## RFK – Riboflavin kinase in Chlorocebus sabaeus [A0A0D9R617]

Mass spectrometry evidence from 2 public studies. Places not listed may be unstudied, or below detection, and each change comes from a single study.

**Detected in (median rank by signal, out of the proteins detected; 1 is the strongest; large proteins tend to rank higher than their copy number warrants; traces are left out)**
- Vero E6 cells (Chlorocebus sabaeus with Severe acute respiratory syndrome coronavirus 2)  no. 2000 of 6100 (1 study)
- Vero E6 cells  no. 2000 of 6100 (1 study)
- COS-7 cells  no. 3500 of 7900 (1 study)